**PF3D7_0212400 Uncharacterized protein in Plasmodium falciparum**

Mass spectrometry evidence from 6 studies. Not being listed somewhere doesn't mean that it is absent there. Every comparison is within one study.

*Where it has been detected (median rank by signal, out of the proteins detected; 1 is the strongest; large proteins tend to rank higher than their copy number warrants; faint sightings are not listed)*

- gametocytes: no. 880 of 4300 (1 study)
- cultured cells: no. 1300 of 3800 (2 studies, 900 to 1700)
- cultured cells (Plasmodium falciparum with Homo sapiens): no. 1100 of 2500 (1 study)
- asexual blood stage (Plasmodium falciparum with Homo sapiens): no. 3500 of 5900 (1 study)

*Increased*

- Plasmodium falciparum parasites in cultured human red blood cells, whole cell lysate; GID2 knockout vs wild type: 1.6-fold (n=5)

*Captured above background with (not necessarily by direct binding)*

- streptavidin pull-downs from Plasmodium falciparum 3D7 blood-stage parasites expressing 2xFKBP-PfVAP and FRB-miniTurbo; rapalog-induced miniTurbo recruitment to PfVAP vs no rapalog: 4.7-fold (n=3)
- streptavidin pull-downs from Plasmodium falciparum PfPhIL1-BirA-GFP blood-stage parasites vs streptavidin pull-downs from Plasmodium falciparum 3D7 blood-stage parasites; PhIL1-BirA-GFP with biotin vs wild-type 3D7 with biotin: 2.4-fold (n=2)